Pip5k1a Phosphatidylinositol 4-phosphate 5-kinase type-1 alpha, Mus musculus

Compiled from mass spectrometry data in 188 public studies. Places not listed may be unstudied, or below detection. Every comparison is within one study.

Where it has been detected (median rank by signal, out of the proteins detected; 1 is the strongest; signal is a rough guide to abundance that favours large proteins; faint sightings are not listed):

* podocytes	rank 1500 of 7400 (1 study)
* fetal liver HSPCs	rank 1300 of 3800 (1 study)
* reticulocytes	rank 1500 of 2500 (1 study)
* cancer-associated fibroblasts	rank 2400 of 5500 (1 study)
* IMG microglial cells	rank 2900 of 7700 (2 studies, 2200 to 3500)
* activated CD4+ T cells	rank 2300 of 4600 (2 studies, 2100 to 2500)
* B16 cells	rank 2600 of 5600 (1 study)
* striatum	rank 2600 of 5700 (7 studies, 1000 to 3500)
* mIMCD-3 cells	rank 2600 of 5100 (2 studies)
* lymph node T cells	rank 3200 of 7000 (1 study)
* pericytes	rank 2700 of 5000 (1 study)
* kidney	rank 3000 of 6000 (4 studies, 2400 to 5000)
* BV-2 cells	rank 3500 of 8100 (1 study)
* nucleus pulposus	rank 2600 of 4300 (1 study)
* cerebral cortex	rank 3300 of 6700 (6 studies, 2700 to 4500)
* MIN6 cells	rank 3700 of 8300 (1 study)
* tenocytes	rank 3200 of 6200 (1 study)
* frontal cortex	rank 3000 of 5400 (2 studies, 2600 to 3300)
* brain	rank 3300 of 6700 (18 studies, middle half 2700 to 4000)
* lung fibroblasts	rank 3400 of 7100 (1 study)
* ML-1 cells	rank 3500 of 7100 (1 study)
* hippocampus	rank 3000 of 5300 (22 studies, middle half 2600 to 3500)
* embryonic fibroblasts	rank 3400 of 6900 (12 studies, middle half 2700 to 3800)
* ovary	rank 3200 of 5900 (1 study)
* olfactory bulb	rank 3000 of 5200 (2 studies, 2600 to 3500)
* immortalized bone marrow-derived macrophages	rank 3200 of 5700 (2 studies, 2600 to 3800)
* kidney medullary cells	rank 2800 of 4200 (1 study)
* blood progenitor cells	rank 3900 of 8300 (1 study)
* retina	rank 3600 of 7300 (3 studies, 3100 to 5000)
* glomeruli	rank 4200 of 9700 (1 study)
* cortex	rank 3200 of 5400 (2 studies, 2600 to 3800)
* adipose tissue	rank 3500 of 6500 (1 study)
* hepatoma cells	rank 4000 of 8600 (1 study)
* cultured hippocampal neurons	rank 2900 of 4400 (1 study)
* quadriceps muscle	rank 3000 of 4700 (2 studies, 2700 to 3300)
* nucleus accumbens	rank 3200 of 5400 (1 study)
* dentate gyrus	rank 3000 of 4700 (1 study)
* prefrontal cortex	rank 3500 of 6300 (2 studies, 3300 to 3700)
* bone marrow inflammatory monocytes	rank 3600 of 6700 (1 study)
* NIH-3T3 cells	rank 3600 of 6800 (3 studies, 3300 to 3700)
* pancreatic cancer organoids	rank 3200 of 5100 (1 study)
* E0771 cells	rank 3500 of 6000 (1 study)
* B cells	rank 3700 of 6800 (2 studies, 3600 to 3800)
* RAW264.7 cells	rank 3000 of 4500 (2 studies, 1800 to 4300)
* fibroblasts	rank 4100 of 7900 (1 study)
* cortical astrocytes	rank 3700 of 6500 (1 study)
* midbrain	rank 3300 of 5100 (1 study)
* kidney glomerulus	rank 4400 of 8800 (1 study)
* LM3 cells	rank 3600 of 5800 (1 study)
* thalamus	rank 4400 of 8800 (1 study)
* MH22a cells	rank 3800 of 6300 (1 study)
* CD8+ T cells	rank 4000 of 6800 (7 studies, 2600 to 4700)
* Th2 cells	rank 4100 of 7200 (2 studies, 3600 to 4600)
* Th17 cells	rank 3800 of 6000 (1 study)
* small cell lung cancer cells	rank 3700 of 5700 (1 study)
* subcutaneous adipose tissue	rank 4600 of 8700 (1 study)
* lung	rank 4100 of 7000 (7 studies, 3000 to 6000)
* cerebellum	rank 4100 of 6700 (4 studies, 3600 to 4500)
* visceral adipose tissue	rank 4700 of 8700 (1 study)
* brown adipose tissue	rank 4500 of 7900 (1 study)
* bone marrow-derived macrophages	rank 4000 of 6300 (5 studies, 3300 to 4900)
* spinal cord macrophages	rank 4700 of 8400 (1 study)
* hepatocytes	rank 4500 of 7700 (2 studies, 4200 to 4700)
* BMA3.1A7 cells	rank 3800 of 5500 (1 study)
* cultured microglia	rank 4300 of 7000 (1 study)
* thymus	rank 4600 of 8000 (1 study)
* spinal cord stem cell cultures	rank 4600 of 7700 (1 study)
* cytotoxic T cells	rank 4100 of 6000 (1 study)
* NSC-34 cells	rank 4200 of 6300 (1 study)
* N9 microglia	rank 4300 of 6300 (1 study)
* CD4+ T cells	rank 4600 of 7400 (2 studies, 4200 to 5000)
* testis	rank 5000 of 8600 (3 studies, 2400 to 5100)
* muscle stem cells	rank 4500 of 6900 (1 study)
* T cells	rank 4700 of 7400 (1 study)
* liver	rank 5100 of 8700 (4 studies, 2500 to 5400)
* hippocampal neurons	rank 4900 of 8000 (1 study)
* B16-F10 cells	rank 4800 of 7400 (1 study)
* pancreatic cancer cells	rank 4900 of 7100 (1 study)
* Hepa 1-6 cells	rank 5100 of 7800 (1 study)
* thoracic aorta	rank 5200 of 7900 (1 study)
* cortical neurons	rank 5700 of 8600 (1 study)
* spleen	rank 5800 of 8700 (2 studies, 5400 to 6300)

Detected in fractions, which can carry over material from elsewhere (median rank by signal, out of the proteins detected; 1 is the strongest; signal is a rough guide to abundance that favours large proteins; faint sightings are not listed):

* striatum, synaptosomes	rank 1600 of 7800 (1 study)
* bone marrow, membranes	rank 1900 of 8500 (1 study)
* hippocampus, cytosol	rank 2000 of 7800 (1 study)
* cerebral cortex, cytosol	rank 2400 of 8200 (1 study)
* cerebral cortex, synaptoneurosomes	rank 2500 of 8600 (1 study)

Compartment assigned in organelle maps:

* plasma membrane	E14TG2a cells

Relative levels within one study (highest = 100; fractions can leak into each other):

* BV-2 cells 100, cultured microglia 31, microglia 6
* brain 100, kidney 63, liver 57
* hippocampus 100, frontal cortex 79, olfactory bulb 77, septum 73, down to cerebellum 46
* fractions of 4T1 cells: motile vesicles 100, small extracellular vesicles 89, blebbisomes 71, large extracellular vesicles 26, down to 2800 g pellet 11

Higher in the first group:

* B cells purified from lymph nodes of adult C57BL/6 mice | anti-IgM (40 h) vs naive | 2.2× (n=3)
* B cells purified from lymph nodes of adult C57BL/6 mice | anti-IgM + anti-CD40 (40 h) vs naive | 1.9× (n=3)
* B cells purified from lymph nodes of adult C57BL/6 mice | anti-IgM + anti-CD40 + IL-4 (40 h) vs naive | 2× (n=3)
* B cells purified from lymph nodes of adult C57BL/6 mice | anti-IgM + IL-4 (40 h) vs naive | 2× (n=3)
* cytoplasmic fraction of bone marrow cells from INR leukemic mice co-cultured with bone marrow endothelial cells | Compound 27 Elovl1 inhibitor (5 days) vs vehicle | 1.6× (n=3)
* brain of C57BL/6J mice | 4 weeks vs 1 week of age | 2.3× (n=9)
* primary CD4+ T cells from mice transduced with an empty vector | CD3/CD28 activation for 24 h vs non-stimulated, empty vector | 1.5× (n=4)
* CD8+ T cells from wild-type mice | CD3/CD28 stimulation for 48 h vs not stimulated, Foxk1 knockout | 2.5× (n=4)
* 46C mouse embryonic stem cells | 2i + LIF medium vs serum + LIF medium | 4.7× (n=2)
* immortalized bone-marrow-derived macrophages from mice | Pam3CSK4 priming then transfected Kdo2-lipid A vs untreated | 3× (n=3)
* mouse embryonic fibroblast (MEF) cells | osmotic stress (sucrose 450 mosm/L, 24 h) vs control medium, both mock transfected | 2.7× (n=5)
* mouse embryonic fibroblast (MEF) cells | osmotic stress (sucrose 450 mosm/L, 24 h) vs control medium, both Bpgm knockdown | 2.2× (n=5)
* RAW264.7-Dox-Cas9 mouse macrophage cells with Cas9 induced by doxycycline | LPS vs untreated, in ROSA control knockout cells | 1.7× (n=3)

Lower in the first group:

* decellularized extracellular matrix of colon from mice | DSS colitis day 80 vs healthy | 2.2× (n=5)
* mouse embryonic fibroblasts and early iPSC colonies during reprogramming with Yamanaka factors | day 3 vs day 0 of reprogramming, wild-type | 2.8× (n=3)
* mouse embryonic fibroblasts and early iPSC colonies during reprogramming with Yamanaka factors | day 3 vs day 0 of reprogramming, CYLD-deficient | 2.5× (n=3)
* livers of adult female mice after 24 h fasting | hepatocyte Tsc1 knockout vs wild type | 1.4× (n=4)
* livers of adult female mice after 24 h fasting | hepatocyte Tsc1 knockout with RagA GTP vs wild type | 2.2× (n=4)
* mouse MH22a hepatoma cells | tirapazamine-resistant subline (kept in 5 µM tirapazamine) vs parental line | 1.4× (n=3)
* sorted male germ cells from mouse testis | zygotene vs leptotene spermatocytes | 1.5× (n=3)

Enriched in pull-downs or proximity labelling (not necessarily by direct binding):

* biotin-poly-dG (15-mer) pull-downs from brain lysate of 16-week-old C57BL/6J mice vs biotin-poly-dA (15-mer) pull-downs from brain lysate of 16-week-old C57BL/6J mice | poly-dG pull-down vs poly-dA pull-down | 26× (n=2)
* streptavidin pull-downs with biotinylated RNA oligonucleotides from lysate of mouse NSC-34 cells | Biotin-pd7SK pull-down vs scrambled Biotin-scr control | 69× (n=3)
* sciatic nerve axoplasm of mice, pulled down with biotinylated RNA | B2 SINE 3' fragment RNA pull-down vs biotin-only pull-down | 2.6× (n=3)

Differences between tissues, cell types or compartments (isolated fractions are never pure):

* extracellular vesicles from mouse 4T1 breast cancer cells | MoVes vs large EVs | 3.3× higher (n=3)
* Mus musculus | cerebellum vs frontal cortex | 1.7× lower (n=8)
* Mus musculus | dorsal spinal cord vs dorsal root ganglia | 3.8× higher (n=6)
* Mus musculus | kidney vs brain | 1.6× lower (n=2)
* Mus musculus | liver vs brain | 1.8× lower (n=2)
* Mus musculus T-cell blasts | TIS vs parental cell lysate | quantified only in CD4 TIS (n=3)
* Mus musculus T-cell blasts | exosomes vs parental cell lysate | quantified only in CD4 exosomes (n=3)
* Mus musculus T-cell blasts | exosomes vs parental cell lysate | 20× higher (n=3)

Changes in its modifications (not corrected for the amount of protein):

* K88 ubiquitination (K-GG remnant) (P70182): epididymal white adipose tissue of male C57BL/6J mice | high-fat diet-induced obesity vs lean chow diet | 3× higher (n=3)
* S443 phosphorylation (P70182): mouse Ba/F3 pro-B cells expressing JAK2 V617F | Ybx1 shRNA knockdown vs non-targeting shRNA | 1.7× lower (n=4)
* S443 phosphorylation (P70182): cortex of 4-6 week-old mice | TrkC D240A;D242A knock-in vs wild type | 1.4× higher (n=4)
* S443 phosphorylation (P70182): ULK1/ULK2 double knockout mouse embryonic fibroblasts | HBSS starvation (1 h) vs fed DMEM, in ULK1-re-expressing cells | 1.6× lower (n=5)
* S453 phosphorylation (P70182): mouse NIH3T3 cell clones stably expressing human Erk1 | day 3 vs day 1 after plating, Erk1 R84H | 3.2× lower (n=3)
* S453 phosphorylation (P70182): mouse NIH3T3 cell clones stably expressing human Erk1 | BVD-523 vs no inhibitor, Erk1 R84S, day 3 | 3.5× lower (n=3)
* S457 phosphorylation (UID29249): mouse IB10 embryonic stem cells | 1 Gy X-rays vs unirradiated, 5 min after irradiation | 2.1× lower (n=6)
* S457 phosphorylation (UID29249): mouse IB10 embryonic stem cells | 0.1 Gy X-rays vs unirradiated, 0.5 h after irradiation | 2.7× lower (n=6)
* S457 phosphorylation (UID29249): mouse IB10 embryonic stem cells | 1 Gy X-rays vs unirradiated, 0.5 h after irradiation | 2.2× lower (n=6)
* S458 phosphorylation (P70182): mouse NIH3T3 cell clones stably expressing human Erk1 | day 3 vs day 1 after plating, Erk1 R84H | 3.4× lower (n=3)